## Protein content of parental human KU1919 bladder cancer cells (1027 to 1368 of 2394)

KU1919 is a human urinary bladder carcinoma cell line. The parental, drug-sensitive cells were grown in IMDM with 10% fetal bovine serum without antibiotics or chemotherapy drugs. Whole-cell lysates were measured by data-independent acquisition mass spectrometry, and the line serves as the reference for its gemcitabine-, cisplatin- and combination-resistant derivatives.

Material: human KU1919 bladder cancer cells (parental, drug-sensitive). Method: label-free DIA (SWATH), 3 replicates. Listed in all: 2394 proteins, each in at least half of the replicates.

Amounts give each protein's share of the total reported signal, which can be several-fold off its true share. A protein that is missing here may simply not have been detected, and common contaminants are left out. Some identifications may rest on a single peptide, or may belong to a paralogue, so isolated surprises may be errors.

| Rank | Gene name | Protein name | Abundance (%) |
| --- | --- | --- | --- |
| 1027 | RPN1 | Dolichyl-diphosphooligosaccharide--protein glycosyltransferase subunit 1 | 0.023 |
| 1028 | PRKCD | Protein kinase C delta type | 0.023 |
| 1029 | CPSF7 | Cleavage and polyadenylation specificity factor subunit 7 | 0.023 |
| 1030 | PLOD3 | Multifunctional procollagen lysine hydroxylase and glycosyltransferase LH3 | 0.023 |
| 1031 | HMGCS1 | Hydroxymethylglutaryl-CoA synthase, cytoplasmic | 0.023 |
| 1032 | PFDN5 | Prefoldin subunit 5 | 0.023 |
| 1033 | PSMD8 | 26S proteasome non-ATPase regulatory subunit 8 | 0.023 |
| 1034 | VASP | Vasodilator-stimulated phosphoprotein | 0.023 |
| 1035 | PSMD10 | 26S proteasome non-ATPase regulatory subunit 10 | 0.023 |
| 1036 | RPA2 | Replication protein A 32 kDa subunit | 0.023 |
| 1037 | GARS1 | Glycine--tRNA ligase | 0.023 |
| 1038 | JUP | Junction plakoglobin | 0.023 |
| 1039 | ADK | Adenosine kinase | 0.022 |
| 1040 | ACADVL | Very long-chain specific acyl-CoA dehydrogenase, mitochondrial | 0.022 |
| 1041 | DDX56 | Probable ATP-dependent RNA helicase DDX56 | 0.022 |
| 1042 | GNPNAT1 | Glucosamine 6-phosphate N-acetyltransferase | 0.022 |
| 1043 | HDGF | Hepatoma-derived growth factor | 0.022 |
| 1044 | OSGEP | tRNA N6-adenosine threonylcarbamoyltransferase | 0.022 |
| 1045 | PYCARD | Apoptosis-associated speck-like protein containing a CARD | 0.022 |
| 1046 | CARS1 | Cysteine--tRNA ligase, cytoplasmic | 0.022 |
| 1047 | CUL2 | Cullin-2 | 0.022 |
| 1048 | HAT1 | Histone acetyltransferase type B catalytic subunit | 0.022 |
| 1049 | HLA-E | HLA class I histocompatibility antigen, alpha chain E | 0.022 |
| 1050 | EXOC8 | Exocyst complex component 8 | 0.022 |
| 1051 | ANXA7 | Annexin A7 | 0.022 |
| 1052 | MRPL12 | Large ribosomal subunit protein bL12m | 0.022 |
| 1053 | LAP3 | Cytosol aminopeptidase | 0.022 |
| 1054 | RTCA | RNA 3'-terminal phosphate cyclase | 0.022 |
| 1055 | CIAO2B | Cytosolic iron-sulfur assembly component 2B | 0.022 |
| 1056 | TYMS | Thymidylate synthase | 0.022 |
| 1057 | HADHA | Trifunctional enzyme subunit alpha, mitochondrial | 0.022 |
| 1058 | DDX39A | ATP-dependent RNA helicase DDX39A | 0.022 |
| 1059 | HSPA4L | Heat shock 70 kDa protein 4L | 0.022 |
| 1060 | ME2 | NAD-dependent malic enzyme, mitochondrial | 0.022 |
| 1061 | BRIX1 | Ribosome biogenesis protein BRX1 homolog | 0.022 |
| 1062 | BUB3 | Mitotic checkpoint protein BUB3 | 0.022 |
| 1063 | STK24 | Serine/threonine-protein kinase 24 | 0.022 |
| 1064 | GLO1 | Lactoylglutathione lyase | 0.022 |
| 1065 | SRRT | Serrate RNA effector molecule homolog | 0.022 |
| 1066 | TSFM | Elongation factor Ts, mitochondrial | 0.022 |
| 1067 | HEXA | Beta-hexosaminidase subunit alpha | 0.022 |
| 1068 | PDCD6IP | Programmed cell death 6-interacting protein | 0.022 |
| 1069 | PITPNB | Phosphatidylinositol transfer protein beta isoform | 0.022 |
| 1070 | CORO2A | Coronin-2A | 0.022 |
| 1071 | NQO1 | NAD(P)H dehydrogenase [quinone] 1 | 0.022 |
| 1072 | BICD2 | Protein bicaudal D homolog 2 | 0.022 |
| 1073 | TLN1 | Talin-1 | 0.022 |
| 1074 | GTF2A1 | Transcription initiation factor IIA subunit 1 | 0.022 |
| 1075 | VDAC2 | Non-selective voltage-gated ion channel VDAC2 | 0.022 |
| 1076 | SAP18 | Histone deacetylase complex subunit SAP18 | 0.022 |
| 1077 | DLST | Dihydrolipoyllysine-residue succinyltransferase component of 2-oxoglutarate dehydrogenase complex, mitochondrial | 0.022 |
| 1078 | DHX15 | ATP-dependent RNA helicase DHX15 | 0.022 |
| 1079 | HK2 | Hexokinase-2 | 0.021 |
| 1080 | GOT2 | Aspartate aminotransferase, mitochondrial | 0.021 |
| 1081 | TFCP2 | Alpha-globin transcription factor CP2 | 0.021 |
| 1082 | NIT2 | Omega-amidase NIT2 | 0.021 |
| 1083 | MICALL1 | MICAL-like protein 1 | 0.021 |
| 1084 | TCF25 | Ribosome quality control complex subunit TCF25 | 0.021 |
| 1085 | UBE2I | SUMO-conjugating enzyme UBC9 | 0.021 |
| 1086 | GFPT1 | Glutamine--fructose-6-phosphate aminotransferase [isomerizing] 1 | 0.021 |
| 1087 | STK26 | Serine/threonine-protein kinase 26 | 0.021 |
| 1088 | TMED9 | Transmembrane emp24 domain-containing protein 9 | 0.021 |
| 1089 | NUP37 | Nucleoporin Nup37 | 0.021 |
| 1090 | TPX2 | Targeting protein for Xklp2 | 0.021 |
| 1091 | TFPI2 | Tissue factor pathway inhibitor 2 | 0.021 |
| 1092 | PLS1 | Plastin-1 | 0.021 |
| 1093 | SFXN1 | Sideroflexin-1 | 0.021 |
| 1094 | TXLNA | Alpha-taxilin | 0.021 |
| 1095 | ALDH9A1 | 4-trimethylaminobutyraldehyde dehydrogenase | 0.021 |
| 1096 | GPX4 | Phospholipid hydroperoxide glutathione peroxidase GPX4 | 0.021 |
| 1097 | ACY1 | Aminoacylase-1 | 0.021 |
| 1098 | APEX1 | DNA repair nuclease/redox regulator APEX1 | 0.021 |
| 1099 | EXOSC2 | Exosome complex component RRP4 | 0.021 |
| 1100 | SH3GL1 | Endophilin-A2 | 0.021 |
| 1101 | CDH1 | Cadherin-1 | 0.021 |
| 1102 | UPK1B | Uroplakin-1b | 0.021 |
| 1103 | PYGL | Glycogen phosphorylase, liver form | 0.021 |
| 1104 | PREP | Prolyl endopeptidase | 0.021 |
| 1105 | GCN1 | Stalled ribosome sensor GCN1 | 0.021 |
| 1106 | MAP4 | Microtubule-associated protein 4 | 0.021 |
| 1107 | ETHE1 | Persulfide dioxygenase ETHE1, mitochondrial | 0.021 |
| 1108 | ACTN1 | Alpha-actinin-1 | 0.021 |
| 1109 | CBFB | Core-binding factor subunit beta | 0.021 |
| 1110 | AK1 | Adenylate kinase isoenzyme 1 | 0.021 |
| 1111 | DSG2 | Desmoglein-2 | 0.021 |
| 1112 | PAGE5 | P antigen family member 5 | 0.021 |
| 1113 | CIRBP | Cold-inducible RNA-binding protein | 0.021 |
| 1114 | CNDP2 | Cytosolic non-specific dipeptidase | 0.02 |
| 1115 | U2SURP | U2 snRNP-associated SURP motif-containing protein | 0.02 |
| 1116 | ADRM1 | Proteasomal ubiquitin receptor ADRM1 | 0.02 |
| 1117 | DDX19A | ATP-dependent RNA helicase DDX19A | 0.02 |
| 1118 | DBNL | Drebrin-like protein | 0.02 |
| 1119 | FBXO2 | F-box only protein 2 | 0.02 |
| 1120 | CRYZ | Quinone oxidoreductase | 0.02 |
| 1121 | SKIC2 | Superkiller complex protein 2 | 0.02 |
| 1122 | SRSF11 | Serine/arginine-rich splicing factor 11 | 0.02 |
| 1123 | ZC3H14 | Zinc finger CCCH domain-containing protein 14 | 0.02 |
| 1124 | EIF4A2 | Eukaryotic initiation factor 4A-II | 0.02 |
| 1125 | POLR2H | DNA-directed RNA polymerases I, II, and III subunit RPABC3 | 0.02 |
| 1126 | CPNE1 | Copine-1 | 0.02 |
| 1127 | DCUN1D1 | DCN1-like protein 1 | 0.02 |
| 1128 | HEATR3 | HEAT repeat-containing protein 3 | 0.02 |
| 1129 | RAD23B | UV excision repair protein RAD23 homolog B | 0.02 |
| 1130 | TJP2 | Tight junction protein 2 | 0.02 |
| 1131 | CAPN1 | Calpain-1 catalytic subunit | 0.02 |
| 1132 | CCS | Copper chaperone for superoxide dismutase | 0.02 |
| 1133 | ETFB | Electron transfer flavoprotein subunit beta | 0.02 |
| 1134 | LARS1 | Leucine--tRNA ligase, cytoplasmic | 0.02 |
| 1135 | SNAPIN | SNARE-associated protein Snapin | 0.02 |
| 1136 | CAV1 | Caveolin-1 | 0.02 |
| 1137 | TCERG1 | Transcription elongation regulator 1 | 0.02 |
| 1138 | MARS1 | Methionine--tRNA ligase, cytoplasmic | 0.02 |
| 1139 | PIH1D1 | PIH1 domain-containing protein 1 | 0.02 |
| 1140 | JUNB | Transcription factor JunB | 0.02 |
| 1141 | ANXA11 | Annexin A11 | 0.02 |
| 1142 | SNRNP200 | U5 small nuclear ribonucleoprotein 200 kDa helicase | 0.02 |
| 1143 | CHORDC1 | Cysteine and histidine-rich domain-containing protein 1 | 0.02 |
| 1144 | PPIC | Peptidyl-prolyl cis-trans isomerase C | 0.02 |
| 1145 | TMED10 | Transmembrane emp24 domain-containing protein 10 | 0.02 |
| 1146 | NRAS | GTPase NRas | 0.02 |
| 1147 | TM9SF4 | Transmembrane 9 superfamily member 4 | 0.02 |
| 1148 | YTHDF2 | YTH domain-containing family protein 2 | 0.02 |
| 1149 | NDUFA10 | NADH dehydrogenase [ubiquinone] 1 alpha subcomplex subunit 10, mitochondrial | 0.02 |
| 1150 | CAD | Multifunctional protein CAD | 0.02 |
| 1151 | ENO2 | Gamma-enolase | 0.02 |
| 1152 | TMEM165 | Putative divalent cation/proton antiporter TMEM165 | 0.02 |
| 1153 | IMP4 | U3 small nucleolar ribonucleoprotein protein IMP4 | 0.02 |
| 1154 | VPS4B | Vacuolar protein sorting-associated protein 4B | 0.02 |
| 1155 | EPRS1 | Bifunctional glutamate/proline--tRNA ligase | 0.02 |
| 1156 | NDUFS1 | NADH-ubiquinone oxidoreductase 75 kDa subunit, mitochondrial | 0.019 |
| 1157 | GALE | UDP-glucose 4-epimerase | 0.019 |
| 1158 | PSMD11 | 26S proteasome non-ATPase regulatory subunit 11 | 0.019 |
| 1159 | PHF5A | PHD finger-like domain-containing protein 5A | 0.019 |
| 1160 | SDHB | Succinate dehydrogenase [ubiquinone] iron-sulfur subunit, mitochondrial | 0.019 |
| 1161 | DAP3 | Small ribosomal subunit protein mS29 | 0.019 |
| 1162 | ITGA6 | Integrin alpha-6 | 0.019 |
| 1163 | PFKM | ATP-dependent 6-phosphofructokinase, muscle type | 0.019 |
| 1164 | RAB13 | Ras-related protein Rab-13 | 0.019 |
| 1165 | WDR44 | WD repeat-containing protein 44 | 0.019 |
| 1166 | UBR7 | Putative E3 ubiquitin-protein ligase UBR7 | 0.019 |
| 1167 | H1-1 | Histone H1.1 | 0.019 |
| 1168 | CDC42 | Cell division control protein 42 homolog | 0.019 |
| 1169 | KIF5B | Kinesin-1 heavy chain | 0.019 |
| 1170 | OTUB1 | Ubiquitin thioesterase OTUB1 | 0.019 |
| 1171 | AIFM1 | Apoptosis-inducing factor 1, mitochondrial | 0.019 |
| 1172 | DIS3 | Exosome complex exonuclease RRP44 | 0.019 |
| 1173 | TAGLN2 | Transgelin-2 | 0.019 |
| 1174 | SAFB2 | Scaffold attachment factor B2 | 0.019 |
| 1175 | LZIC | Protein LZIC | 0.019 |
| 1176 | ANXA10 | Annexin A10 | 0.019 |
| 1177 | NOL6 | Nucleolar protein 6 | 0.019 |
| 1178 | DNAJB11 | DnaJ homolog subfamily B member 11 | 0.019 |
| 1179 | ALDH4A1 | Delta-1-pyrroline-5-carboxylate dehydrogenase, mitochondrial | 0.019 |
| 1180 | TOLLIP | Toll-interacting protein | 0.019 |
| 1181 | NUP50 | Nuclear pore complex protein Nup50 | 0.019 |
| 1182 | EIF2A | Eukaryotic translation initiation factor 2A | 0.019 |
| 1183 | EXOC1 | Exocyst complex component 1 | 0.019 |
| 1184 | PWP2 | Periodic tryptophan protein 2 homolog | 0.019 |
| 1185 | IDH3A | Isocitrate dehydrogenase [NAD] subunit alpha, mitochondrial | 0.019 |
| 1186 | NUBP1 | Cytosolic Fe-S cluster assembly factor NUBP1 | 0.019 |
| 1187 | TAF10 | Transcription initiation factor TFIID subunit 10 | 0.019 |
| 1188 | FAM91A1 | Protein FAM91A1 | 0.019 |
| 1189 | HSPA2 | Heat shock-related 70 kDa protein 2 | 0.019 |
| 1190 | SOD2 | Superoxide dismutase [Mn], mitochondrial | 0.019 |
| 1191 | CALU | Calumenin | 0.019 |
| 1192 | SEC13 | Protein SEC13 homolog | 0.019 |
| 1193 | DSP | Desmoplakin | 0.019 |
| 1194 | GLG1 | Golgi apparatus protein 1 | 0.018 |
| 1195 | SART1 | U4/U6.U5 tri-snRNP-associated protein 1 | 0.018 |
| 1196 | ACLY | ATP-citrate synthase | 0.018 |
| 1197 | DYNC1I2 | Cytoplasmic dynein 1 intermediate chain 2 | 0.018 |
| 1198 | PPP2R1A | Serine/threonine-protein phosphatase 2A 65 kDa regulatory subunit A alpha isoform | 0.018 |
| 1199 | USP5 | Ubiquitin carboxyl-terminal hydrolase 5 | 0.018 |
| 1200 | NMT1 | Glycylpeptide N-tetradecanoyltransferase 1 | 0.018 |
| 1201 | G6PD | Glucose-6-phosphate 1-dehydrogenase | 0.018 |
| 1202 | PACS1 | Phosphofurin acidic cluster sorting protein 1 | 0.018 |
| 1203 | PAWR | PRKC apoptosis WT1 regulator protein | 0.018 |
| 1204 | APOE | Apolipoprotein E | 0.018 |
| 1205 | MOCS3 | Adenylyltransferase and sulfurtransferase MOCS3 | 0.018 |
| 1206 | NAPA | Alpha-soluble NSF attachment protein | 0.018 |
| 1207 | BASP1 | Brain acid soluble protein 1 | 0.018 |
| 1208 | METAP2 | Methionine aminopeptidase 2 | 0.018 |
| 1209 | CTSA | Lysosomal protective protein | 0.018 |
| 1210 | SCAMP2 | Secretory carrier-associated membrane protein 2 | 0.018 |
| 1211 | GFM1 | Elongation factor G, mitochondrial | 0.018 |
| 1212 | PTPA | Serine/threonine-protein phosphatase 2A activator | 0.018 |
| 1213 | UQCRB | Cytochrome b-c1 complex subunit 7 | 0.018 |
| 1214 | HEXB | Beta-hexosaminidase subunit beta | 0.018 |
| 1215 | RTRAF | RNA transcription, translation and transport factor protein | 0.018 |
| 1216 | DLGAP4 | Disks large-associated protein 4 | 0.018 |
| 1217 | GSTP1 | Glutathione S-transferase P | 0.018 |
| 1218 | MMAB | Corrinoid adenosyltransferase MMAB | 0.018 |
| 1219 | API5 | Apoptosis inhibitor 5 | 0.018 |
| 1220 | OAT | Ornithine aminotransferase, mitochondrial | 0.018 |
| 1221 | ACSL4 | Long-chain-fatty-acid--CoA ligase 4 | 0.018 |
| 1222 | FTSJ3 | pre-rRNA 2'-O-ribose RNA methyltransferase FTSJ3 | 0.018 |
| 1223 | DCTN3 | Dynactin subunit 3 | 0.018 |
| 1224 | AP3M1 | AP-3 complex subunit mu-1 | 0.018 |
| 1225 | MPRIP | Myosin phosphatase Rho-interacting protein | 0.018 |
| 1226 | PFKP | ATP-dependent 6-phosphofructokinase, platelet type | 0.018 |
| 1227 | CPA3 | Mast cell carboxypeptidase A | 0.018 |
| 1228 | ATG3 | Ubiquitin-like-conjugating enzyme ATG3 | 0.018 |
| 1229 | RBM42 | RNA-binding protein 42 | 0.018 |
| 1230 | KDM1A | Lysine-specific histone demethylase 1A | 0.018 |
| 1231 | HYI | Putative hydroxypyruvate isomerase | 0.018 |
| 1232 | CBX5 | Chromobox protein homolog 5 | 0.018 |
| 1233 | IGF2 | Insulin-like growth factor 2 | 0.018 |
| 1234 | AKR1A1 | Aldo-keto reductase family 1 member A1 | 0.018 |
| 1235 | PDXDC1 | Pyridoxal-dependent decarboxylase domain-containing protein 1 | 0.018 |
| 1236 | RHEB | GTP-binding protein Rheb | 0.018 |
| 1237 | TMA16 | Translation machinery-associated protein 16 | 0.018 |
| 1238 | MRTO4 | mRNA turnover protein 4 homolog | 0.018 |
| 1239 | LGALS3 | Galectin-3 | 0.018 |
| 1240 | TUBB | Tubulin beta chain | 0.018 |
| 1241 | HNRNPC | Heterogeneous nuclear ribonucleoproteins C1/C2 | 0.018 |
| 1242 | TTLL12 | Tubulin--tyrosine ligase-like protein 12 | 0.018 |
| 1243 | TBCD | Tubulin-specific chaperone D | 0.018 |
| 1244 | TRIM29 | Tripartite motif-containing protein 29 | 0.018 |
| 1245 | SYAP1 | Synapse-associated protein 1 | 0.017 |
| 1246 | MCMBP | Mini-chromosome maintenance complex-binding protein | 0.017 |
| 1247 | MRPL11 | Large ribosomal subunit protein uL11m | 0.017 |
| 1248 | STK4 | Serine/threonine-protein kinase 4 | 0.017 |
| 1249 | NT5E | 5'-nucleotidase | 0.017 |
| 1250 | NSF | Vesicle-fusing ATPase | 0.017 |
| 1251 | CSK | Tyrosine-protein kinase CSK | 0.017 |
| 1252 | TRAPPC6B | Trafficking protein particle complex subunit 6B | 0.017 |
| 1253 | CSTF3 | Cleavage stimulation factor subunit 3 | 0.017 |
| 1254 | OGFR | Opioid growth factor receptor | 0.017 |
| 1255 | UBA5 | Ubiquitin-like modifier-activating enzyme 5 | 0.017 |
| 1256 | WDR43 | WD repeat-containing protein 43 | 0.017 |
| 1257 | HYOU1 | Hypoxia up-regulated protein 1 | 0.017 |
| 1258 | OXSR1 | Serine/threonine-protein kinase OSR1 | 0.017 |
| 1259 | CTSZ | Cathepsin Z | 0.017 |
| 1260 | WDR1 | WD repeat-containing protein 1 | 0.017 |
| 1261 | CNPY2 | Protein canopy homolog 2 | 0.017 |
| 1262 | PICALM | Phosphatidylinositol-binding clathrin assembly protein | 0.017 |
| 1263 | CD2BP2 | CD2 antigen cytoplasmic tail-binding protein 2 | 0.017 |
| 1264 | FDPS | Farnesyl pyrophosphate synthase | 0.017 |
| 1265 | PPP1R12A | Protein phosphatase 1 regulatory subunit 12A | 0.017 |
| 1266 | GABARAPL2 | Gamma-aminobutyric acid receptor-associated protein-like 2 | 0.017 |
| 1267 | PRPF8 | Pre-mRNA-processing-splicing factor 8 | 0.017 |
| 1268 | UBE3A | Ubiquitin-protein ligase E3A | 0.017 |
| 1269 | NUP155 | Nuclear pore complex protein Nup155 | 0.017 |
| 1270 | ARCN1 | Coatomer subunit delta | 0.017 |
| 1271 | TRAPPC4 | Trafficking protein particle complex subunit 4 | 0.017 |
| 1272 | SGTA | Small glutamine-rich tetratricopeptide repeat-containing protein alpha | 0.017 |
| 1273 | LAMA4 | Laminin subunit alpha-4 | 0.017 |
| 1274 | SYNPO2 | Synaptopodin-2 | 0.017 |
| 1275 | RSL1D1 | Ribosomal L1 domain-containing protein 1 | 0.017 |
| 1276 | AIMP2 | Aminoacyl tRNA synthase complex-interacting multifunctional protein 2 | 0.017 |
| 1277 | IARS1 | Isoleucine--tRNA ligase, cytoplasmic | 0.017 |
| 1278 | PRPSAP2 | Phosphoribosyl pyrophosphate synthase-associated protein 2 | 0.017 |
| 1279 | PPM1F | Protein phosphatase 1F | 0.017 |
| 1280 | SSB | Lupus La protein | 0.017 |
| 1281 | CEBPZ | CCAAT/enhancer-binding protein zeta | 0.017 |
| 1282 | LRPPRC | Leucine-rich PPR motif-containing protein, mitochondrial | 0.017 |
| 1283 | GTF2I | General transcription factor II-I | 0.017 |
| 1284 | SEC24A | Protein transport protein Sec24A | 0.017 |
| 1285 | MXRA7 | Matrix-remodeling-associated protein 7 | 0.017 |
| 1286 | C12orf57 | Protein C10 | 0.017 |
| 1287 | COPG2 | Coatomer subunit gamma-2 | 0.017 |
| 1288 | LSM1 | U6 snRNA-associated Sm-like protein LSm1 | 0.017 |
| 1289 | AP3B1 | AP-3 complex subunit beta-1 | 0.017 |
| 1290 | PRPF3 | U4/U6 small nuclear ribonucleoprotein Prp3 | 0.017 |
| 1291 | AKR1B1 | Aldo-keto reductase family 1 member B1 | 0.017 |
| 1292 | EHHADH | Peroxisomal bifunctional enzyme | 0.017 |
| 1293 | GBP1 | Guanylate-binding protein 1 | 0.017 |
| 1294 | PSMD12 | 26S proteasome non-ATPase regulatory subunit 12 | 0.016 |
| 1295 | PLCB3 | 1-phosphatidylinositol 4,5-bisphosphate phosphodiesterase beta-3 | 0.016 |
| 1296 | CAVIN1 | Caveolae-associated protein 1 | 0.016 |
| 1297 | MFGE8 | Lactadherin | 0.016 |
| 1298 | NCOA5 | Nuclear receptor coactivator 5 | 0.016 |
| 1299 | ERO1A | ERO1-like protein alpha | 0.016 |
| 1300 | STX6 | Syntaxin-6 | 0.016 |
| 1301 | SNW1 | SNW domain-containing protein 1 | 0.016 |
| 1302 | RAP2B | Ras-related protein Rap-2b | 0.016 |
| 1303 | PDCL3 | Phosducin-like protein 3 | 0.016 |
| 1304 | HNRNPR | Heterogeneous nuclear ribonucleoprotein R | 0.016 |
| 1305 | SNX1 | Sorting nexin-1 | 0.016 |
| 1306 | PSMA7 | Proteasome subunit alpha type-7 | 0.016 |
| 1307 | SMARCD2 | SWI/SNF-related matrix-associated actin-dependent regulator of chromatin subfamily D member 2 | 0.016 |
| 1308 | MTREX | Exosome RNA helicase MTR4 | 0.016 |
| 1309 | PDLIM7 | PDZ and LIM domain protein 7 | 0.016 |
| 1310 | TUBB3 | Tubulin beta-3 chain | 0.016 |
| 1311 | UMPS | Uridine 5'-monophosphate synthase | 0.016 |
| 1312 | NUP54 | Nucleoporin p54 | 0.016 |
| 1313 | ASCC2 | Activating signal cointegrator 1 complex subunit 2 | 0.016 |
| 1314 | ENSA | Alpha-endosulfine | 0.016 |
| 1315 | EGFR | Epidermal growth factor receptor | 0.016 |
| 1316 | GCLM | Glutamate--cysteine ligase regulatory subunit | 0.016 |
| 1317 | DCXR | L-xylulose reductase | 0.016 |
| 1318 | PPIL1 | Peptidyl-prolyl cis-trans isomerase-like 1 | 0.016 |
| 1319 | SPTBN1 | Spectrin beta chain, non-erythrocytic 1 | 0.016 |
| 1320 | PRMT5 | Protein arginine N-methyltransferase 5 | 0.016 |
| 1321 | SCAMP3 | Secretory carrier-associated membrane protein 3 | 0.016 |
| 1322 | CCDC9 | Coiled-coil domain-containing protein 9 | 0.016 |
| 1323 | SMU1 | WD40 repeat-containing protein SMU1 | 0.016 |
| 1324 | SEC31A | Protein transport protein Sec31A | 0.016 |
| 1325 | ATP6V1A | V-type proton ATPase catalytic subunit A | 0.016 |
| 1326 | SLAIN2 | SLAIN motif-containing protein 2 | 0.016 |
| 1327 | POFUT1 | GDP-fucose protein O-fucosyltransferase 1 | 0.016 |
| 1328 | AHNAK2 | Protein AHNAK2 | 0.016 |
| 1329 | IRAG1 | Inositol 1,4,5-triphosphate receptor associated 1 | 0.016 |
| 1330 | PSMD6 | 26S proteasome non-ATPase regulatory subunit 6 | 0.016 |
| 1331 | LAMTOR3 | Ragulator complex protein LAMTOR3 | 0.016 |
| 1332 | MRPL50 | Large ribosomal subunit protein mL50 | 0.016 |
| 1333 | DFFA | DNA fragmentation factor subunit alpha | 0.016 |
| 1334 | PPP3CA | Protein phosphatase 3 catalytic subunit alpha | 0.016 |
| 1335 | VAMP8 | Vesicle-associated membrane protein 8 | 0.016 |
| 1336 | HSD17B10 | 3-hydroxyacyl-CoA dehydrogenase type-2 | 0.016 |
| 1337 | PCBD2 | Pterin-4-alpha-carbinolamine dehydratase 2 | 0.016 |
| 1338 | NASP | Nuclear autoantigenic sperm protein | 0.016 |
| 1339 | PGP | Glycerol-3-phosphate phosphatase | 0.016 |
| 1340 | MRPL37 | Large ribosomal subunit protein mL37 | 0.016 |
| 1341 | TRIP10 | Cdc42-interacting protein 4 | 0.016 |
| 1342 | KIF2A | Kinesin-like protein KIF2A | 0.016 |
| 1343 | CARMIL1 | F-actin-uncapping protein LRRC16A | 0.016 |
| 1344 | MCCC2 | Methylcrotonoyl-CoA carboxylase beta chain, mitochondrial | 0.016 |
| 1345 | NUCB1 | Nucleobindin-1 | 0.016 |
| 1346 | PPM1G | Protein phosphatase 1G | 0.016 |
| 1347 | TM9SF3 | Transmembrane 9 superfamily member 3 | 0.016 |
| 1348 | RRP15 | RRP15-like protein | 0.016 |
| 1349 | HSD17B4 | Peroxisomal multifunctional enzyme type 2 | 0.016 |
| 1350 | RTCB | RNA-splicing ligase RtcB homolog | 0.016 |
| 1351 | ARHGEF1 | Rho guanine nucleotide exchange factor 1 | 0.016 |
| 1352 | RAVER1 | Ribonucleoprotein PTB-binding 1 | 0.016 |
| 1353 | RBMS1 | RNA-binding motif, single-stranded-interacting protein 1 | 0.016 |
| 1354 | SF3A1 | Splicing factor 3A subunit 1 | 0.016 |
| 1355 | PARP1 | Poly [ADP-ribose] polymerase 1 | 0.016 |
| 1356 | RAD50 | DNA repair protein RAD50 | 0.016 |
| 1357 | COASY | Bifunctional coenzyme A synthase | 0.016 |
| 1358 | ITM2B | Integral membrane protein 2B | 0.016 |
| 1359 | THOC3 | THO complex subunit 3 | 0.016 |
| 1360 | RAB5B | Ras-related protein Rab-5B | 0.016 |
| 1361 | RBM27 | RNA-binding protein 27 | 0.016 |
| 1362 | SMARCA5 | SWI/SNF-related matrix-associated actin-dependent regulator of chromatin subfamily A member 5 | 0.016 |
| 1363 | POLR1C | DNA-directed RNA polymerases I and III subunit RPAC1 | 0.016 |
| 1364 | NDUFV2 | NADH dehydrogenase [ubiquinone] flavoprotein 2, mitochondrial | 0.016 |
| 1365 | ARHGDIA | Rho GDP-dissociation inhibitor 1 | 0.016 |
| 1366 | SORD | Sorbitol dehydrogenase | 0.016 |
| 1367 | PRDX4 | Peroxiredoxin-4 | 0.016 |
| 1368 | UBR4 | E3 ubiquitin-protein ligase UBR4 | 0.016 |